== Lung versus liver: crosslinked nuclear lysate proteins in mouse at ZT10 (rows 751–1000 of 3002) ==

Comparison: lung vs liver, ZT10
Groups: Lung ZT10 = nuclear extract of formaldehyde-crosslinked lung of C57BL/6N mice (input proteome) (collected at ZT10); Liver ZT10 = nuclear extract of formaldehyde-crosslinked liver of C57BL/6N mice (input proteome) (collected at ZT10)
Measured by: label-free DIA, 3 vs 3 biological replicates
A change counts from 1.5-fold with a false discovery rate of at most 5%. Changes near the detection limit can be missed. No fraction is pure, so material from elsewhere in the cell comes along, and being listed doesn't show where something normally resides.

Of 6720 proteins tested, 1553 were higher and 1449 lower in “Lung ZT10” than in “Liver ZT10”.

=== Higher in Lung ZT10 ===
Histone deacetylase 7 (Hdac7) [Q8C2B3]: 11x, 3/3 agree, q=0.0002; X-linked retinitis pigmentosa GTPase regulator (Rpgr) [Q9R0X5]: 11x, 3/3 agree, q=0.0003; Twinfilin-2 (Twf2) [Q9Z0P5]: 11x, 3/3 agree, q=0.0004; Myosin phosphatase Rho-interacting protein (Mprip) [P97434]: 11x, 3/3 agree, q=9e-05; Homer protein homolog 3 (Homer3) [Q99JP6]: 11x, 3/3 agree, q=0.002; Lumican (Lum) [P51885]: 11x, 3/3 agree, q=0.001; guanylate cyclase (Gucy1a2) [F8VQK3]: 10x, 3/3 agree, q=0.001; Syntaxin-7 (Stx7) [O70439]: 10x, 3/3 agree, q=0.0007; Thromboxane-A synthase (Tbxas1) [P36423]: 10x, 3/3 agree, q=0.002; GRB2-related adaptor protein 2 (Grap2) [O89100]: 10x, 3/3 agree, q=0.002; [F-actin]-monooxygenase MICAL1 (Mical1) [Q8VDP3]: 10x, 3/3 agree, q=0.001; Phosphatase and actin regulator (Phactr2) [B1AVP0]: 10x, 3/3 agree, q=0.01; Septin-4 (Septin4) [P28661]: 10x, 3/3 agree, q=0.0001; Harmonin-binding protein USHBP1 (Ushbp1) [Q8R370]: 10x, 3/3 agree, q=0.0006; LIM and senescent cell antigen-like-containing domain protein 1 (Lims1) [Q99JW4]: 10x, 3/3 agree, q=0.0002; Collagen alpha-1(XV) chain (Col15a1) [O35206]: 10x, 3/3 agree, q=0.0005; Cadherin-13 (Cdh13) [Q9WTR5]: 10x, 3/3 agree, q=0.001; Receptor-type tyrosine-protein phosphatase epsilon (Ptpre) [P49446]: 10x, 3/3 agree, q=0.0005; Spectrin beta chain, non-erythrocytic 1 (Sptbn1) [Q62261]: 10x, 3/3 agree, q=0.0002; Guanine nucleotide-binding protein G(q) subunit alpha (Gnaq) [P21279]: 10x, 3/3 agree, q=0.0005; Endothelial cell-selective adhesion molecule (Esam) [Q925F2]: 10x, 3/3 agree, q=0.01; Rho guanine nucleotide exchange factor 2 (Arhgef2) [Q60875]: 9.9x, 3/3 agree, q=0.0003.
Cytoskeleton-associated protein 4 (Ckap4) [Q8BMK4]: 9.9x, 3/3 agree, q=0.003; Myosin light chain kinase 3 (Mylk3/Mylk4/Mylk2) [Q3UIZ8]: 9.9x, 3/3 agree, q=0.001; Periplakin (Ppl) [Q9R269]: 9.9x, 3/3 agree, q=0.0004; Forkhead box protein L2 (Foxl2) [O88470]: 9.9x, 3/3 agree, q=0.001; 5'-nucleotidase (Nt5e) [Q61503]: 9.8x, 3/3 agree, q=0.0006; Cell adhesion molecule 1 (Cadm1) [Q8R5M8]: 9.7x, 3/3 agree, q=0.004; Putative hydrolase DDAH2 (Ddah2) [Q99LD8]: 9.6x, 3/3 agree, q=0.0009; Scaffold protein ILK (Ilk) [O55222]: 9.6x, 3/3 agree, q=0.0002; Transmembrane protein 43 (Tmem43) [Q9DBS1]: 9.6x, 3/3 agree, q=0.0005; Thy-1 membrane glycoprotein (Thy1) [P01831]: 9.5x, 3/3 agree, q=0.01; F-actin-uncapping protein LRRC16A (Carmil1) [Q6EDY6]: 9.5x, 3/3 agree, q=0.005; Phosphatidylinositol 3,4,5-trisphosphate-dependent Rac exchanger 2 protein (Prex2) [Q3LAC4]: 9.4x, 3/3 agree, q=0.005; 1-phosphatidylinositol 4,5-bisphosphate phosphodiesterase delta-1 (Plcd1) [Q8R3B1]: 9.3x, 3/3 agree, q=0.0003; Serine incorporator 3 (Serinc3) [Q9QZI9]: 9.3x, 3/3 agree, q=0.006; DENN domain-containing protein 3 (Dennd3) [A2RT67]: 9.2x, 3/3 agree, q=0.004; Collectin-12 (Colec12) [Q8K4Q8]: 9.1x, 3/3 agree, q=0.001; InaD-like protein (Patj) [Q63ZW7]: 9.1x, 3/3 agree, q=0.0001; Laminin subunit gamma-2 (Lamc2) [Q61092]: 9.1x, 3/3 agree, q=0.005; Smoothelin (Smtn) [Q921U8]: 9.1x, 3/3 agree, q=0.002; Vesicle-associated membrane protein 3 (Vamp3) [P63024]: 9x, 3/3 agree, q=0.0001; Isoform of Q3THE2, Myosin, light chain 12A, regulatory, non-sarcomeric (Myl12a) [Q6ZWQ9]: 8.9x, 3/3 agree, q=0.005; Alpha-parvin (Parva) [Q9EPC1]: 8.9x, 3/3 agree, q=0.0003.
Glutaminase kidney isoform, mitochondrial (Gls) [D3Z7P3]: 8.9x, 3/3 agree, q=0.0004; Perilipin-4 (Plin4) [O88492]: 8.8x, 3/3 agree, q=0.003; Annexin A5 (Anxa5) [P48036]: 8.8x, 3/3 agree, q=0.0005; Synemin (Synm) [Q70IV5]: 8.8x, 3/3 agree, q=0.03; MAGUK p55 subfamily member 7 (Mpp7) [Q8BVD5]: 8.7x, 3/3 agree, q=0.0008; Ras GTPase-activating protein 3 (Rasa3) [Q60790]: 8.7x, 3/3 agree, q=0.002; Unconventional myosin-Id (Myo1d) [Q5SYD0]: 8.7x, 3/3 agree, q=0.005; Echinoderm microtubule-associated protein-like 1 (Eml1) [Q05BC3]: 8.6x, 3/3 agree, q=0.0008; Ras-related protein Rab-8B (Rab8b) [P61028]: 8.6x, 3/3 agree, q=0.005; Rab11 family-interacting protein 1 (Rab11fip1) [Q9D620]: 8.6x, 3/3 agree, q=0.0005; PDZ and LIM domain protein 7 (Pdlim7) [Q3TJD7]: 8.6x, 3/3 agree, q=0.0002; Myosin regulatory light polypeptide 9 (Myl9) [Q9CQ19]: 8.6x, 3/3 agree, q=0.002; Beta-2-syntrophin (Sntb2) [Q61235]: 8.5x, 3/3 agree, q=0.001; Dihydropyrimidinase-related protein 3 (Dpysl3) [Q62188]: 8.5x, 3/3 agree, q=0.0003; Dolichyl-diphosphooligosaccharide--protein glycosyltransferase subunit TUSC3 (Tusc3) [Q8BTV1]: 8.5x, 3/3 agree, q=0.003; Vinexin (Sorbs3) [Q9R1Z8]: 8.5x, 3/3 agree, q=0.0001; Myeloperoxidase (Mpo) [P11247]: 8.4x, 3/3 agree, q=0.0009; FYVE, RhoGEF and PH domain-containing protein 5 (Fgd5) [Q80UZ0]: 8.4x, 3/3 agree, q=0.0003; Cadherin-1 (Cdh1) [P09803]: 8.3x, 3/3 agree, q=0.004.

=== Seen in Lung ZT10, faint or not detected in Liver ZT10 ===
Mast cell protease-11 (Prss34) [Q80UR4]: 3/3 replicates; Amphiphysin (Amph) [Q7TQF7]: 3/3 replicates; Neuronal membrane glycoprotein M6-a (Gpm6a) [P35802]: 3/3 replicates; Netrin-1 (Ntn1) [O09118]: 3/3 replicates; Microtubule-associated protein 1B (Map1b) [P14873]: 3/3 replicates; Delta-like protein 4 (Dll4) [Q9JI71]: 3/3 replicates; cAMP-dependent protein kinase type I-beta regulatory subunit (Prkar1b) [P12849]: 3/3 replicates; Rho GTPase-activating protein 44 (Arhgap44) [Q5SSM3]: 3/3 replicates; Protein Shroom4 (Shroom4) [Q1W617]: 3/3 replicates; Atrial natriuretic peptide receptor 3 (Npr3) [P70180]: 3/3 replicates; Diacylglycerol kinase eta (Dgkh) [D3YXJ0]: 3/3 replicates; GEM-interacting protein (Gmip) [Q6PGG2]: 3/3 replicates; Transmembrane protein 231 (Tmem231) [Q3U284]: 3/3 replicates; Dynein light chain roadblock-type 2 (Dynlrb2) [Q9DAJ5]: 3/3 replicates; Mast/stem cell growth factor receptor Kit (Kit) [P05532]: 3/3 replicates; Centrosomal protein of 131 kDa (Cep131) [Q62036]: 3/3 replicates; Radial spoke head 1 homolog (Rsph1) [Q8VIG3]: 3/3 replicates; Ribonucleoprotein PTB-binding 2 (Raver2) [Q7TPD6]: 3/3 replicates.
Coiled-coil domain-containing protein 92 (Ccdc92) [Q8VDN4]: 3/3 replicates; Phosphatase and actin regulator 1 (Phactr1) [Q2M3X8]: 3/3 replicates; Smoothelin-like protein 2 (Smtnl2) [Q8CI12]: 3/3 replicates; GTPase IMAP family member 1 (Gimap1) [P70224]: 3/3 replicates; ADP-ribosyl cyclase/cyclic ADP-ribose hydrolase 2 (Bst1) [Q64277]: 3/3 replicates; Cas scaffolding protein family member 4 (Cass4) [Q08EC4]: 3/3 replicates; DnaJ homolog subfamily B member 13 (Dnajb13) [Q80Y75]: 3/3 replicates; T-box transcription factor TBX4 (Tbx4) [P70325]: 3/3 replicates; Beta-adducin (Add2) [Q9QYB8]: 3/3 replicates; C-type mannose receptor 2 (Mrc2) [Q64449]: 3/3 replicates; Adhesion G-protein coupled receptor G6 (Adgrg6) [Q6F3F9]: 3/3 replicates; Xaa-Pro aminopeptidase 2 (Xpnpep2) [B1AVD1]: 3/3 replicates; Actin filament-associated protein 1 (Afap1) [Q80YS6]: 3/3 replicates; Pikachurin (Egflam) [Q4VBE4]: 3/3 replicates; Voltage-gated potassium channel subunit beta-2 (Kcnab2) [P62482]: 3/3 replicates; Protein furry homolog (Fry) [E9Q8I9]: 3/3 replicates; Protein FAM221A (Fam221a) [Q8C790]: 3/3 replicates; Germinal center-associated signaling and motility protein (Gcsam) [Q6RFH4]: 3/3 replicates.
Numb-like protein (Numbl) [O08919]: 3/3 replicates; Slit homolog 3 protein (Slit3) [Q9WVB4]: 3/3 replicates; Poly(rC)-binding protein 3 (Pcbp3) [P57722]: 3/3 replicates; Glypican-3 (Gpc3) [Q8CFZ4]: 3/3 replicates; cGMP-dependent protein kinase 2 (Prkg2) [Q61410]: 3/3 replicates; Integrin beta-6 (Itgb6) [Q9Z0T9]: 3/3 replicates; G protein-coupled receptor kinase 5 (Grk5) [Q8VEB1]: 3/3 replicates; Tissue-type plasminogen activator (Plat) [P11214]: 3/3 replicates; Myosin-binding protein H-like (Mybphl) [Q5FW53]: 3/3 replicates; Mesothelin (Msln) [Q61468]: 3/3 replicates; B9 domain-containing protein 1 (B9d1) [Q9R1S0]: 3/3 replicates; Adenylate kinase 8 (Ak8) [Q32M07]: 3/3 replicates; Coiled-coil domain-containing protein 85A (Ccdc85a) [Q5SP85]: 3/3 replicates; CCN family member 2 (Ccn2) [P29268]: 3/3 replicates; Guanine nucleotide-binding protein G(z) subunit alpha (Gnaz) [O70443]: 3/3 replicates; Leiomodin-1 (Lmod1) [Q8BVA4]: 3/3 replicates; Docking protein 2 (Dok2) [O70469]: 3/3 replicates; Plasminogen activator inhibitor 2, macrophage (Serpinb2) [P12388]: 3/3 replicates.
Radial spoke head protein 4 homolog A (Rsph4a) [Q8BYM7]: 3/3 replicates; Signal-induced proliferation-associated 1-like protein 2 (Sipa1l2) [Q80TE4]: 3/3 replicates; Transmembrane protein 65 (Tmem65) [Q4VAE3]: 3/3 replicates; Cystin-1 (Cys1) [Q8R4T1]: 3/3 replicates; Lysyl oxidase homolog 2 (Loxl2) [P58022]: 3/3 replicates; Microtubule-associated protein 1A (Map1a) [Q9QYR6]: 3/3 replicates; von Willebrand factor A domain-containing protein 1 (Vwa1) [Q8R2Z5]: 3/3 replicates; Microtubule cross-linking factor 2 (Mtcl2) [E1U8D0]: 3/3 replicates.

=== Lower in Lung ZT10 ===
Aspartate aminotransferase, cytoplasmic (Got1) [P05201]: 9.6x, 3/3 agree, q=0.0002; Glutathione S-transferase theta-2 (Gstt2) [Q61133]: 9.2x, 3/3 agree, q=0.0001; (3R)-3-hydroxyacyl-CoA dehydrogenase (Hsd17b8) [P50171]: 9.2x, 3/3 agree, q=0.0002; von Willebrand factor A domain-containing protein 8 (Vwa8) [Q8CC88]: 9.1x, 3/3 agree, q=0.001; Adrenodoxin, mitochondrial (Fdx1) [P46656]: 9.1x, 3/3 agree, q=0.003; Immunoglobulin heavy constant alpha (Igha) [A0A0A6YXW6]: 9.1x, 3/3 agree, q=0.0004; Inorganic pyrophosphatase (Ppa1) [Q9D819]: 9.1x, 3/3 agree, q=0.002; Persulfide dioxygenase ETHE1, mitochondrial (Ethe1) [Q9DCM0]: 9x, 3/3 agree, q=0.001; Lysophospholipase-like protein 1 (Lyplal1) [Q3UFF7]: 9x, 3/3 agree, q=0.0004; Threonine synthase-like 2 (Thnsl2) [Q80W22]: 8.9x, 3/3 agree, q=0.004; Metalloreductase STEAP4 (Steap4) [Q923B6]: 8.9x, 3/3 agree, q=0.003; Lipolysis-stimulated lipoprotein receptor (Lsr) [Q99KG5]: 8.9x, 3/3 agree, q=0.0002; Deaminated glutathione amidase (Nit1) [Q8VDK1]: 8.9x, 3/3 agree, q=0.0001; Lipoamide acyltransferase component of branched-chain alpha-keto acid dehydrogenase complex, mitochondrial (Dbt) [P53395]: 8.9x, 3/3 agree, q=0.0002; Retinal dehydrogenase 2 (Aldh1a2) [Q62148]: 8.9x, 3/3 agree, q=0.0008; C-1-tetrahydrofolate synthase, cytoplasmic (Mthfd1) [Q922D8]: 8.9x, 3/3 agree, q=0.001; 3-ketoacyl-CoA thiolase A, peroxisomal (Acaa1a) [Q921H8]: 8.8x, 3/3 agree, q=0.0001; Medium-chain specific acyl-CoA dehydrogenase, mitochondrial (Acadm) [P45952]: 8.8x, 3/3 agree, q=0.0001; Small COPII coat GTPase SAR1B (Sar1b) [Q9CQC9]: 8.7x, 3/3 agree, q=0.0002; UTP--glucose-1-phosphate uridylyltransferase (Ugp2) [Q91ZJ5]: 8.6x, 3/3 agree, q=0.0002; Thiosulfate sulfurtransferase (Tst) [P52196]: 8.6x, 3/3 agree, q=0.0001; RCC1-like G exchanging factor-like protein (Rcc1l) [Q9CYF5]: 8.6x, 2/2 agree, q=0.002; Ubiquinone biosynthesis protein COQ9, mitochondrial (Coq9) [Q8K1Z0]: 8.5x, 3/3 agree, q=0.008.
Phosphoenolpyruvate carboxykinase, cytosolic [GTP] (Pck1) [Q9Z2V4]: 8.4x, 3/3 agree, q=0.0002; Oxygen-dependent coproporphyrinogen-III oxidase, mitochondrial (Cpox) [P36552]: 8.4x, 3/3 agree, q=0.0002; Glutathione S-transferase Mu 4 (Gstm4) [Q8R5I6]: 8.3x, 3/3 agree, q=0.0004; Acyl-CoA-binding domain-containing protein 5 (Acbd5) [Q5XG73]: 8.3x, 3/3 agree, q=0.002; 5-oxoprolinase (Oplah) [Q8K010]: 8.3x, 3/3 agree, q=0.003; 4-trimethylaminobutyraldehyde dehydrogenase (Aldh9a1) [Q9JLJ2]: 8.2x, 3/3 agree, q=0.003; Glutathione S-transferase kappa 1 (Gstk1) [Q9DCM2]: 8.1x, 3/3 agree, q=0.0001; Glutathione peroxidase 1 (Gpx1) [P11352]: 8.1x, 3/3 agree, q=0.002; Ferrochelatase, mitochondrial (Fech) [P22315]: 8.1x, 3/3 agree, q=0.0003; Ferritin light chain 1 (Ftl1) [P29391]: 8.1x, 3/3 agree, q=0.002; ATP-dependent clpX-like chaperone, mitochondrial (Clpx) [Q9JHS4]: 8x, 3/3 agree, q=0.0003; Cadherin-2 (Cdh2) [P15116]: 8x, 3/3 agree, q=0.003; CDGSH iron-sulfur domain-containing protein 3, mitochondrial (Cisd3) [B1AR13]: 8x, 3/3 agree, q=0.0003; Glucosamine 6-phosphate N-acetyltransferase (Gnpnat1) [Q9JK38]: 7.9x, 3/3 agree, q=0.0006; Peroxisome assembly protein 26 (Pex26) [Q8BGI5]: 7.9x, 3/3 agree, q=0.0002; Electron transfer flavoprotein subunit alpha, mitochondrial (Etfa) [Q99LC5]: 7.9x, 3/3 agree, q=0.0003; UDP-glucose 4-epimerase (Gale) [Q8R059]: 7.8x, 3/3 agree, q=0.0003; Desmoglein-2 (Dsg2) [O55111]: 7.8x, 3/3 agree, q=0.0002; Acetyl-CoA acetyltransferase, mitochondrial (Acat1) [Q8QZT1]: 7.8x, 3/3 agree, q=0.0002; Succinate--CoA ligase [ADP/GDP-forming] subunit alpha, mitochondrial (Suclg1) [Q9WUM5]: 7.7x, 3/3 agree, q=0.0002; Peroxisomal leader peptide-processing protease (Tysnd1) [Q9DBA6]: 7.7x, 2/2 agree, q=0.003; Fructose-bisphosphate aldolase C (Aldoc) [P05063]: 7.6x, 3/3 agree, q=0.0008; Acyl-protein thioesterase 1 (Lypla1) [P97823]: 7.6x, 3/3 agree, q=0.0008.
Cytochrome c oxidase subunit NDUFA4 (Ndufa4) [Q62425]: 7.6x, 3/3 agree, q=0.004; Glutathione S-transferase theta-1 (Gstt1) [Q64471]: 7.6x, 3/3 agree, q=0.0003; Pyroglutamyl-peptidase 1 (Pgpep1) [Q9ESW8]: 7.6x, 3/3 agree, q=0.0003; Adenosine kinase (Adk) [P55264]: 7.5x, 3/3 agree, q=0.0004; Transmembrane protein 205 (Tmem205) [Q91XE8]: 7.5x, 3/3 agree, q=0.01; 3-alpha-hydroxysteroid dehydrogenase type 1 (Akr1c14) [Q91WT7]: 7.5x, 3/3 agree, q=0.001; Heme-binding protein 1 (Hebp1) [Q9R257]: 7.5x, 3/3 agree, q=0.003; Isochorismatase domain-containing protein 2A (Isoc2a) [P85094]: 7.5x, 3/3 agree, q=0.0003; Isoform of Q80XD1, Chimaerin (Chn2) [Q3V2R3]: 7.5x, 2/2 agree, q=0.005; Platelet-activating factor acetylhydrolase 2, cytoplasmic (Pafah2) [Q8VDG7]: 7.5x, 3/3 agree, q=0.02; Peroxisomal membrane protein 4 (Pxmp4) [Q9JJW0]: 7.4x, 3/3 agree, q=0.002; Potassium-transporting ATPase alpha chain 1 (Atp4a) [Q64436]: 7.4x, 3/3 agree, q=0.0008; Protein HTATIP2 (Htatip2) [Q9Z2G9]: 7.4x, 3/3 agree, q=0.0005; Citramalyl-CoA lyase, mitochondrial (Clybl) [Q8R4N0]: 7.3x, 3/3 agree, q=0.0003; Aldo-keto reductase family 1 member A1 (Akr1a1) [Q9JII6]: 7.3x, 3/3 agree, q=0.0002; STE20-related kinase adapter protein beta (Stradb) [Q8K4T3]: 7.2x, 2/2 agree, q=0.01; Sulfite oxidase, mitochondrial (Suox) [Q8R086]: 7.2x, 3/3 agree, q=0.0005.

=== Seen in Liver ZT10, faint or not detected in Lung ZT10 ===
Perilipin-5 (Plin5) [Q8BVZ1]: 3/3 replicates; Phosphatidylcholine translocator ABCB4 (Abcb4) [P21440]: 3/3 replicates; Pleckstrin homology-like domain family A member 1 (Phlda1) [Q62392]: 3/3 replicates; Ankyrin repeat and SAM domain-containing protein 4B (Anks4b) [Q8K3X6]: 3/3 replicates; V-set and immunoglobulin domain containing 4 (Vsig4) [F6TUL9]: 3/3 replicates; Macrophage scavenger receptor types I and II (Msr1) [P30204]: 3/3 replicates; Protein S100-A1 (S100a1) [P56565]: 3/3 replicates; Lysyl oxidase homolog 4 (Loxl4) [Q924C6]: 3/3 replicates; Cytochrome P450 3A25 (Cyp3a25) [O09158]: 3/3 replicates; Tsukushi (Tsku) [Q8CBR6]: 3/3 replicates; Insulin-like growth factor 1 (Igf1) [P05017]: 3/3 replicates; Ras association domain-containing protein 6 (Rassf6) [Q80UQ2]: 3/3 replicates; Hepatocyte growth factor receptor (Met) [P16056]: 3/3 replicates; Zinc finger protein DPF3 (Dpf3) [P58269]: 3/3 replicates; Diphosphomevalonate decarboxylase (Mvd) [Q99JF5]: 3/3 replicates; Melanoma-associated antigen E1 (Magee1) [Q6PCZ4]: 3/3 replicates; Enolase 4 (Eno4) [Q8C042]: 3/3 replicates; tRNA dimethylallyltransferase (Trit1) [Q80UN9]: 3/3 replicates; Macrosialin (Cd68) [P31996]: 3/3 replicates; DNA polymerase subunit gamma-2 (Polg2) [Q9QZM2]: 3/3 replicates; Ankyrin repeat domain-containing protein 2 (Ankrd2) [Q9WV06]: 3/3 replicates.
Protein C19orf12 homolog (Q8WUR0): 3/3 replicates; Isoform of Q8BGM4, Methyltransferase like 27 (Mettl27) [Q8BGM4]: 3/3 replicates; Steroid receptor RNA activator 1 (Sra1) [Q80VJ2]: 3/3 replicates; Tetratricopeptide repeat protein 39C (Ttc39c) [Q8VE09]: 3/3 replicates; Cytochrome P450 7A1 (Cyp7a1) [Q64505]: 3/3 replicates; NEDD4-binding protein 2-like 1 (N4bp2l1) [Q3V2Q8]: 3/3 replicates; Ras-related protein Rab-17 (Rab17) [P35292]: 3/3 replicates; Zinc finger and BTB domain-containing protein 7B (Zbtb7b) [Q64321]: 3/3 replicates; Semaphorin-4G (Sema4g) [Q9WUH7]: 3/3 replicates; Sterol regulatory element-binding protein 1 (Srebf1) [Q9WTN3]: 3/3 replicates; Peroxisomal membrane protein 11C (Pex11g) [Q6P6M5]: 3/3 replicates; D-aspartate oxidase (Ddo) [Q922Z0]: 3/3 replicates; Ubiquitin carboxyl-terminal hydrolase 2 (Usp2) [O88623]: 3/3 replicates; ERO1-like protein beta (Ero1b) [Q8R2E9]: 3/3 replicates; Activator of 90 kDa heat shock protein ATPase homolog 2 (Ahsa2) [Q8N9S3]: 3/3 replicates; 3-hydroxy-3-methylglutaryl-coenzyme A reductase (Hmgcr) [Q01237]: 3/3 replicates; Alkylglycerol monooxygenase (Agmo) [Q8BS35]: 3/3 replicates; Carotenoid-cleaving dioxygenase, mitochondrial (Bco2) [Q99NF1]: 3/3 replicates; Mitochondrial adenyl nucleotide antiporter SLC25A23 (Slc25a23) [Q6GQS1]: 3/3 replicates; Beta-galactoside alpha-2,6-sialyltransferase 1 (St6gal1) [Q64685]: 3/3 replicates; Hepatic triacylglycerol lipase (Lipc) [P27656]: 3/3 replicates.
NEDD4-binding protein 2-like 2 (N4bp2l2) [Q8JZS6]: 3/3 replicates; Z-DNA-binding protein 1 (Zbp1) [Q9QY24]: 3/3 replicates; Rho guanine nucleotide exchange factor 37 (Arhgef37) [A1IGU4]: 3/3 replicates; Dimethylaniline monooxygenase [N-oxide-forming] 4 (Fmo4) [Q8VHG0]: 3/3 replicates; All trans-polyprenyl-diphosphate synthase PDSS2 (Pdss2) [Q33DR3]: 3/3 replicates; Mitochondrial ribonuclease P catalytic subunit (Prorp) [Q8JZY4]: 3/3 replicates; Mitochondrial assembly of ribosomal large subunit protein 1 (Malsu1) [Q9CWV0]: 3/3 replicates; Vitamin K-dependent protein Z (Proz) [Q9CQW3]: 3/3 replicates; ELL-associated factor 1 (Eaf1) [Q9D4C5]: 3/3 replicates; Required for meiotic nuclear division protein 1 homolog (Rmnd1) [Q8CI78]: 3/3 replicates; rRNA methyltransferase 2, mitochondrial (Mrm2) [Q9CPY0]: 3/3 replicates; Protein disulfide-isomerase A2 (Pdia2) [D3Z6P0]: 3/3 replicates; Neugrin (Ngrn) [Q99KS2]: 3/3 replicates; Fatty acid desaturase 6 (Fads6) [Q80UG1]: 3/3 replicates; Distal membrane-arm assembly complex protein 2 (Dmac2) [Q9D7K5]: 3/3 replicates; Stimulated by retinoic acid gene 6 protein-like (Stra6l) [Q9DBN1]: 3/3 replicates; Retinol-binding protein 2 (Rbp2) [Q08652]: 3/3 replicates; Nucleotide sugar transporter SLC35D1 (Slc35d1) [A2AKQ0]: 3/3 replicates; 3',5'-cyclic-AMP phosphodiesterase 4C (Pde4c) [Q3UEI1]: 3/3 replicates; NAD-dependent protein lipoamidase sirtuin-4, mitochondrial (Sirt4) [Q8R216]: 3/3 replicates.